== PCDH1 – Protocadherin 1 in Gallus gallus ==

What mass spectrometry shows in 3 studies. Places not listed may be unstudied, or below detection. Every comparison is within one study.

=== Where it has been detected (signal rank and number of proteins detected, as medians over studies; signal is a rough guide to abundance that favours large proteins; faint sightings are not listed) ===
- brain | rank 2300 of 6300 (1 study)
- liver | rank 2800 of 5300 (1 study)
- midbrain | rank 3200 of 5800 (1 study)